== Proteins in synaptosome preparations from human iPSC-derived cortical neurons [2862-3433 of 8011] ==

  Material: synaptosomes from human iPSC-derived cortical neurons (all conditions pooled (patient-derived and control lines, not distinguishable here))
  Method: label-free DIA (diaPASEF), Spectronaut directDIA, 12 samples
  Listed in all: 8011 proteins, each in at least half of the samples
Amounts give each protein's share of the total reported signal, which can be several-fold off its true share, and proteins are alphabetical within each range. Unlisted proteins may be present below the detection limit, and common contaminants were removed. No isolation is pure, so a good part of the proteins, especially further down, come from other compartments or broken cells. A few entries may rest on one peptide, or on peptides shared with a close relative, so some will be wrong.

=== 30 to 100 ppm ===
gene,known location
ABHD12,endoplasmic reticulum
ABL2,cytoplasm and cytoskeleton
ABLIM1,cytoplasm and cytoskeleton
ACBD5,peroxisome
ACOT8,peroxisome
ACSL6,mitochondrion and peroxisome
ACSS2,cytoplasm and cytosol
ADAP1,nucleus and cytoplasm
ADGRL3,cell membrane and postsynaptic cell membrane
ADPRS,nucleus and cytoplasm
ADSL,
AFAP1,cytoplasm and cytoskeleton
AGO2,cytoplasm and p-body
AGPAT5,endoplasmic reticulum and nucleus
AGPS,peroxisome
AIDA,
AK5,cytoplasm
AKAP8,nucleus and nucleolus
ALG9,endoplasmic reticulum
AMFR,endoplasmic reticulum
AMOT,cell junction and tight junction
ANKLE2,endoplasmic reticulum
ANKMY2,cell projection and cilium
ANKRD45,cytoplasm and midbody
AP1G1,Golgi and cytoplasmic vesicle
AP1S1,Golgi and cytoplasmic vesicle membrane
AP2S1,cell membrane and membrane
AP3B1,cytoplasmic vesicle and clathrin-coated vesicle membrane
APRT,cytoplasm
ARB2A,nucleus and cytoplasm
ARFGEF3,cytoplasm and cytoplasmic vesicle
ARHGAP17,membrane and cytoplasm
ARHGAP5,cytoplasm and cell membrane
ARHGEF1,cytoplasm and membrane
ARL2BP,cytoplasm and mitochondrion
ARMT1,
ARRB1,cytoplasm and nucleus
ARRB2,cytoplasm and nucleus
ARSK,secreted and lysosome
ASAH1,lysosome and secreted
ASAP2,cytoplasm and Golgi
ASPH,endoplasmic reticulum and sarcoplasmic reticulum membrane
ASRGL1,cytoplasm
ATCAY,cell projection and axon
ATP13A1,endoplasmic reticulum
ATP2C1,Golgi
ATP5MJ,mitochondrion
ATP6AP1,endoplasmic reticulum and cytoplasmic vesicle
ATP6AP2,endoplasmic reticulum and lysosome
ATP8A1,cytoplasmic vesicle and secretory vesicle
AUP1,endoplasmic reticulum and lipid droplet
B4GAT1,Golgi
BAG5,
BANF1,nucleus and chromosome
BCAM,cell membrane
BCAN,secreted and extracellular space
BCR,postsynaptic density and cell projection
BICD1,Golgi
BMERB1,
BRD3,nucleus and chromosome
BUD13,nucleus
BUD31,nucleus
C11orf96,cytoplasm
C2CD2L,endoplasmic reticulum and cell membrane
C2orf49,nucleus
C2orf69,mitochondrion
C2orf72,
C8orf33,
C9orf78,nucleus and chromosome
CA2,cytoplasm and cell membrane
CAST,
CBR1,cytoplasm
CCAR1,cytoplasm and perinuclear region
CCDC136,cytoplasmic vesicle and secretory vesicle
CCDC167,membrane
CCDC28B,cytoplasm and cytoskeleton
CCDC47,endoplasmic reticulum and rough endoplasmic reticulum membrane
CCDC88C,cytoplasm and cell junction
CCDC92,cytoplasm and cytoskeleton
CCZ1B/CCZ1,lysosome
CDKN1B,nucleus and cytoplasm
CELSR2,cell membrane
CENPV,chromosome and centromere
CFAP20,nucleus and cytoplasm
CGGBP1,nucleus
CHERP,cytoplasm and perinuclear region
CHID1,secreted and lysosome
CHRM1,cell membrane and postsynaptic cell membrane
CISD1,mitochondrion
CLCN6,late endosome membrane
CLCN7,lysosome
CLDND1,cell junction and tight junction
CLIP1,cytoplasm and cytoskeleton
CLIP3,cell membrane and cytoplasm
CLPTM1L,endoplasmic reticulum
CLSTN1,postsynaptic cell membrane and endoplasmic reticulum
CLTB,cytoplasmic vesicle membrane and membrane
CLVS1,Golgi and cytoplasmic vesicle
CMC2,mitochondrion
CNOT10,cytoplasm and nucleus
CNOT7,nucleus and cytoplasm
COG2,Golgi
COG4,cytoplasm and cytosol
COG5,cytoplasm and cytosol
COG6,Golgi
COL4A2,secreted and extracellular space
COLGALT1,endoplasmic reticulum
COQ8A,mitochondrion
COX7A2L,mitochondrion
CPNE6,cytoplasm and cell membrane
CPPED1,cytoplasm
CPSF3,nucleus
CRTAP,secreted and extracellular space
CRYAB,cytoplasm and nucleus
CSNK1D,cytoplasm and nucleus
CSNK1G3,cytoplasm
CUL4A,
CUL5,nucleus
CUSTOS,nucleus
CYBC1,endoplasmic reticulum
DAAM1,cytoplasm and cytoskeleton
DAB2IP,cytoplasm and cell membrane
DACH1,nucleus
DCAF5,
DCHS1,cell membrane
DCK,nucleus
DCP1B,cytoplasm and nucleus
DDX46,nucleus and cajal body
DHODH,mitochondrion
DHX57,
DIS3L2,cytoplasm and p-body
DIXDC1,cell junction and focal adhesion
DLG2,cell membrane and postsynaptic density
DLGAP1,cell membrane and postsynaptic density
DMAC1,mitochondrion
DMAC2L,mitochondrion
DNAJC6,cytoplasmic vesicle and clathrin-coated vesicle
DOCK3,cytoplasm
DPM3,endoplasmic reticulum
DPP6,cell membrane
DPY19L1,endoplasmic reticulum
DPY19L4,membrane
DVL2,cell membrane and cytoplasm
EBAG9,Golgi
EFR3B,cell membrane and cytoplasm
EIF2AK4,cytoplasm
EIF4ENIF1,cytoplasm and p-body
ELFN2,membrane
ELOVL5,endoplasmic reticulum and cell projection
EMC1,endoplasmic reticulum
EMC8,endoplasmic reticulum
ENDOG,mitochondrion
EPHA4,cell membrane and cell projection
EPHB1,cell membrane and early endosome membrane
ESYT1,endoplasmic reticulum and cell membrane
EXD2,mitochondrion and nucleus
EXOC6,cytoplasm and perinuclear region
EXOC6B,
EXOSC1,nucleus and nucleolus
EXOSC4,cytoplasm and nucleus
FADS1,endoplasmic reticulum and mitochondrion
FAH,
FAM107A,nucleus and cytoplasm
FAM107B,
FAM50A,nucleus
FBLL1,nucleus and nucleolus
FBXL20,cytoplasm
FIG4,endosome membrane
FITM2,endoplasmic reticulum
FKBP1A,cytoplasm and cytosol
FKBP5,cytoplasm and nucleus
FKBP9,endoplasmic reticulum
FLNB,cytoplasm and cell cortex
FUCA1,lysosome
G6PC3,endoplasmic reticulum
GAB1,
GABRA3,postsynaptic cell membrane and cell membrane
GABRB2,postsynaptic cell membrane and cell membrane
GAK,cytoplasm and perinuclear region
GAN,cytoplasm and cytoskeleton
GAPVD1,membrane and endosome
GAS7,cytoplasm
GATAD2A,nucleus and chromosome
GATM,mitochondrion and cytoplasm
GBE1,
GBF1,Golgi and endoplasmic reticulum
GCC1,cytoplasm and Golgi
GCLC,
GCN1,cytoplasm
GCSH,mitochondrion
GGA3,Golgi and endosome membrane
GK,mitochondrion and nucleus
GMDS,
GMIP,
GNA12,cell membrane and lateral cell membrane
GNG3,cell membrane
GNPAT,peroxisome
GOPC,cytoplasm and Golgi
GPAT4,endoplasmic reticulum
GPM6B,cell membrane
GRIA3,cell membrane and postsynaptic cell membrane
GRM2,cell membrane and synapse
GRSF1,mitochondrion and cytoplasm
GSS,
GSTZ1,cytoplasm
HACE1,Golgi and cytoplasm
HARS2,mitochondrion
HAT1,nucleus and mitochondrion
HAX1,mitochondrion and endoplasmic reticulum
HDAC4,nucleus and cytoplasm
HDAC5,nucleus and cytoplasm
HDAC6,cytoplasm and cytoskeleton
HIBCH,mitochondrion
HIGD1A,mitochondrion
HIGD2A,mitochondrion
HIKESHI,cytoplasm and cytosol
HIRIP3,nucleus
HLA-B,cell membrane and endoplasmic reticulum
HMG20A,nucleus
HMGCL,mitochondrion and peroxisome
HMGN4,nucleus
HPF1,chromosome and nucleus
HSD17B12,endoplasmic reticulum
HSP90B2P,
HSPBP1,
IBA57,mitochondrion
ICAM5,membrane
IDH3B,mitochondrion
IGSF8,cell membrane
ILK,cell junction and focal adhesion
ILVBL,endoplasmic reticulum
INPP4A,early endosome membrane and recycling endosome membrane
INPP5F,membrane and clathrin-coated pit
IQCA1,cytoplasm and cytoskeleton
IQSEC1,cytoplasm and nucleus
IQSEC2,cytoplasm
ISCA1,mitochondrion
ISY1,nucleus
ISYNA1,cytoplasm
ITPA,cytoplasm
IWS1,nucleus
JAK1,endomembrane system
JAK2,endomembrane system and cytoplasm
JAM2,cell membrane and cell junction
KHDC4,nucleus and cytoplasm
KIAA1549,membrane and cell projection
KIF15,cytoplasm and cytoskeleton
LAMB1,secreted and extracellular space
LARP4B,cytoplasm and cytosol
LENG1,
LHPP,cytoplasm and nucleus
LIPA,lysosome
LMF1,endoplasmic reticulum
LMTK3,membrane and cell projection
LRCH2,
LRRC4B,membrane and presynaptic cell membrane
LSM8,nucleus
LYPLA2,cytoplasm
LYRM2,mitochondrion
MAD1L1,nucleus and chromosome
MAIP1,mitochondrion
MAN2B2,secreted
MAP6D1,Golgi and cytoplasm
MAPK7,cytoplasm and nucleus
MAST1,cell membrane and cytoplasm
MAZ,nucleus
MBD3,nucleus and chromosome
MCM6,nucleus and chromosome
MDM1,nucleus and cytoplasm
MED8,nucleus
MEGF8,membrane
METTL9,endoplasmic reticulum and mitochondrion
MGRN1,early endosome and cytoplasm
MIX23,
MLF2,cytoplasm and nucleus
MMTAG2,
MOB3B,
MOCS2,cytoplasm and cytosol
MPC2,mitochondrion
MPP1,cell membrane and cell projection
MPP2,cytoplasm and cytoskeleton
MPZL1,membrane
MRM3,mitochondrion
MRPL14,mitochondrion
MRPL21,mitochondrion
MRPL30,mitochondrion
MRPL32,mitochondrion
MRPL34,mitochondrion
MRPL45,mitochondrion
MRPL55,mitochondrion
MRPS2,mitochondrion
MRPS24,mitochondrion
MRPS30,mitochondrion
MRPS34,mitochondrion
MRPS7,mitochondrion
MRTO4,nucleus and nucleolus
MT-ND1,mitochondrion
MTCL2,cytoplasm and cytoskeleton
MTMR2,cytoplasm and early endosome membrane
MTMR9,cytoplasm and cell projection
MTRF1,mitochondrion
MTSS2,cytoplasm and cell projection
MYCBP2,nucleus and cell projection
MYO1B,
NAGLU,lysosome
NAPG,membrane and Golgi
NAPRT,cytoplasm and cytosol
NAXD,mitochondrion
NCBP2AS2,
NCLN,endoplasmic reticulum
NDUFAF1,mitochondrion
NDUFV3,mitochondrion
NEFL,cell projection and axon
NEU1,lysosome and cell membrane
NIBAN2,cytoplasm and cytosol
NIF3L1,cytoplasm and nucleus
NLGN3,cell membrane and synapse
NRGN,
NSG1,membrane and Golgi
NTMT1,nucleus
NUDT16L1,nucleus
NUDT4,cytoplasm
NUMB,cell membrane and endosome membrane
NUP160,nucleus and nuclear pore complex
NUP214,nucleus and nuclear pore complex
NUP43,chromosome and centromere
NUP58,nucleus and nuclear pore complex
NUP88,nucleus and nuclear pore complex
NUP98,nucleus and nuclear pore complex
NXN,cytoplasm and cytosol
NYAP2,
OSBPL2,cytoplasm and cytosol
OSBPL9,late endosome membrane and Golgi
PAK4,cytoplasm
PALMD,cytoplasm and cell projection
PAM,cytoplasmic vesicle and secretory vesicle membrane
PANK2,mitochondrion and nucleus
PAPOLA,cytoplasm and nucleus
PBDC1,
PBLD,
PCDH1,cell junction and cell membrane
PCNA,nucleus
PCYT1B,cytoplasm and endoplasmic reticulum
PDCD4,nucleus and cytoplasm
PDCL3,cytoplasm and perinuclear region
PDE2A,cell membrane and mitochondrion
PDF,mitochondrion
PDK1,mitochondrion
PDLIM4,cytoplasm and cytoskeleton
PDLIM5,postsynaptic density and presynapse
PDZD11,secreted and cytoplasm
PEPD,
PET100,membrane and mitochondrion
PFDN4,nucleus and cytoplasm
PHACTR1,cytoplasm and synapse
PHAX,nucleus and nucleoplasm
PHC2,nucleus
PI4K2A,Golgi and membrane raft
PIGS,endoplasmic reticulum
PIK3C2B,microsome and cell membrane
PIP4K2C,endoplasmic reticulum and cytoplasm
PIP4P2,late endosome membrane and lysosome
PIP5K1C,cell membrane and endomembrane system
PIR,nucleus and cytoplasm
PITPNM1,cytoplasm and Golgi
PKN1,cytoplasm and nucleus
PLA2G15,lysosome and secreted
PLEKHA6,
PLOD2,rough endoplasmic reticulum membrane
PLOD3,rough endoplasmic reticulum and endoplasmic reticulum
PLPP6,endoplasmic reticulum and nucleus
PLPPR1,cell membrane and cell projection
PLRG1,nucleus
PLS3,cytoplasm
PLTP,secreted and nucleus
PLXDC2,membrane
POLG,mitochondrion
POLR2H,nucleus and nucleolus
PPIG,nucleus
PPIH,nucleus and cytoplasm
PPP2R5D,cytoplasm and nucleus
PPP3CC,mitochondrion
PPP6R1,cytoplasm
PPWD1,nucleus
PQBP1,nucleus and cytoplasmic granule
PREPL,cytoplasm and cytosol
PRKACB,cytoplasm and cell membrane
PRKAR1A,cell membrane
PRKCB,cytoplasm and nucleus
PRKCG,cytoplasm and perinuclear region
PRKCI,cytoplasm and membrane
PRPF38B,nucleus
PRPF8,nucleus
PRRC1,Golgi and cytoplasm
PSMD10,cytoplasm and nucleus
PSMD6,
PTGR1,cytoplasm
PTPN12,cytoplasm and cell junction
PTPRA,cell membrane and cell junction
PUM2,cytoplasm and cytoplasmic granule
PURA,nucleus
QPRT,
QTRT1,cytoplasm and mitochondrion
QTRT2,cytoplasm and mitochondrion
RAB24,cytoplasm and cytosol
RAB9A,cell membrane and endoplasmic reticulum
RABL2A/RABL2B,
RAD21,nucleus and chromosome
RANBP9,cytoplasm and nucleus
RANGAP1,cytoplasm and nucleus
RAP1A,cell membrane and cytoplasm
RAP1GAP,Golgi
RAP1GAP2,cytoplasm and perinuclear region
RAP2A,midbody and cell projection
RASA3,cell membrane
RASAL2,
RBFOX2,nucleus and cytoplasm
RBM15,nucleus and nucleoplasm
RBM17,nucleus
RBM22,nucleus and cytoplasm
RBM33,nucleus and cytoplasm
RBP1,cytoplasm and lipid droplet
REPS1,membrane and clathrin-coated pit
RFK,cytoplasm
RGMA,cell membrane
RGS12,nucleus and cytoplasm
RIPOR1,cytoplasm and Golgi
RMC1,lysosome and late endosome membrane
RMND1,mitochondrion
RNF25,cytoplasm
RNF41,
ROGDI,nucleus and presynapse
RPA1,nucleus and pml body
RPLP1,
RPLP2,
RPS6KB1,synapse and synaptosome
RRAGA,cytoplasm and nucleus
RRAS,cell membrane
RSU1,
RUNDC3A,
SAE1,nucleus
SART3,nucleus and nucleoplasm
SCAMP3,membrane
SCD,endoplasmic reticulum
SCD5,endoplasmic reticulum
SCFD2,
SDF2L1,endoplasmic reticulum
SDHC,mitochondrion
SEC11C,endoplasmic reticulum
SEC24A,cytoplasmic vesicle and copii-coated vesicle membrane
SEC24B,cytoplasmic vesicle and copii-coated vesicle membrane
SEC61A1,endoplasmic reticulum
SEC63,endoplasmic reticulum
SEMA5A,membrane
SEPTIN4,cytoplasm and cell projection
SESN2,cytoplasm
SF3B4,nucleus
SFXN4,mitochondrion
SGPL1,endoplasmic reticulum
SH3BP4,membrane and clathrin-coated pit
SH3GL3,cytoplasm and early endosome membrane
SKIC2,nucleus and cytoplasm
SKIC8,nucleus and cytoplasm
SLC16A2,cell membrane and apical cell membrane
SLC1A6,cell membrane
SLC25A20,mitochondrion
SLC25A29,mitochondrion
SLC30A7,Golgi and cytoplasmic vesicle
SLC30A9,mitochondrion and nucleus
SLC44A1,cell membrane and mitochondrion
SLC6A1,cell membrane and presynapse
SMAD4,cytoplasm and nucleus
SMAP1,cell membrane
SMARCA2,nucleus
SMC3,nucleus and chromosome
SMG1,nucleus and cytoplasm
SMIM12,membrane
SMIM20,mitochondrion and secreted
SMNDC1,nucleus and cajal body
SMYD3,cytoplasm and nucleus
SNRPD1,cytoplasm and cytosol
SNX18,endomembrane system and endosome membrane
SOD2,mitochondrion
SORBS3,cell junction and cytoplasm
SORL1,Golgi and endosome membrane
SORT1,Golgi and endosome membrane
SPATA33,cytoplasm and cytosol
SPON1,secreted and extracellular space
SQLE,microsome membrane and endoplasmic reticulum
SRA1,nucleus and cytoplasm
SSRP1,nucleus and nucleolus
STAM2,cytoplasm and early endosome membrane
STARD10,cell projection and cilium
STAT1,cytoplasm and nucleus
STK4,cytoplasm and nucleus
STRADA,nucleus and cytoplasm
STRIP1,cytoplasm
SURF1,mitochondrion
SVIL,cell membrane and cytoplasm
SYNJ2BP,mitochondrion
SYTL4,membrane and cell membrane
TACO1,mitochondrion
TAF12,nucleus
TARS2,mitochondrion
TARS3,cytoplasm and nucleus
TBC1D10A,cell projection and microvillus
TBC1D13,membrane and cytoplasm
TBC1D9B,membrane
TBCC,cytoplasm
TCAF1,cell membrane
TECPR2,
TEX264,endoplasmic reticulum and cytoplasmic vesicle
THOC6,nucleus
THY1,cell membrane
TIMM13,mitochondrion
TIMM17B,mitochondrion
TIMM9,mitochondrion
TM9SF4,membrane and Golgi
TMBIM6,endoplasmic reticulum
TMEM205,membrane
TMEM41B,endoplasmic reticulum and endomembrane system
TNFRSF10B,membrane
TOM1,cytoplasm and endosome membrane
TOM1L2,
TPM3,cytoplasm and cytoskeleton
TRAF2,cytoplasm
TRAF6,cytoplasm and cell cortex
TRAPPC12,endoplasmic reticulum and nucleus
TRAPPC14,cytoplasm and cytoskeleton
TRIM25,cytoplasm and stress granule
TRIP10,cytoplasm and cytoskeleton
TRIP4,nucleus and cytoplasm
TSC2,lysosome and cytoplasm
TSC22D1,cytoplasm and nucleus
TST,mitochondrion
TTN,cytoplasm and nucleus
TUBGCP2,cytoplasm and cytoskeleton
TUBGCP4,cytoplasm and cytoskeleton
UAP1,cytoplasm and cytosol
UBA5,cytoplasm and nucleus
UBE2L6,
UBE3A,cytoplasm and nucleus
UBE4A,cytoplasm
UBLCP1,nucleus
UBQLN2,cytoplasm and nucleus
UMPS,
UNK,cytoplasm
UPF3B,nucleus and cytoplasm
UQCC1,mitochondrion and cytoplasmic vesicle
UQCRH,mitochondrion
VARS2,mitochondrion
VAV2,
VPS26C,endosome
VPS39,cytoplasm and lysosome
VTI1A,cytoplasmic vesicle and Golgi
VTI1B,early endosome membrane and late endosome membrane
VWA8,mitochondrion and peroxisome
WASF2,cytoplasm and cytoskeleton
WDFY3,nucleus and cytoplasm
WDR13,nucleus
WDR17,
WDR18,nucleus and nucleolus
YBX3,cytoplasm and nucleus
YEATS4,nucleus
YTHDC1,nucleus
ZC3H18,nucleus
ZMAT2,nucleus
ZMIZ1,nucleus and nucleoplasm
ZNF346,nucleus and nucleolus
ZNF579,nucleus
ZSWIM8,cytoplasm and cytosol
ZW10,cytoplasm and endoplasmic reticulum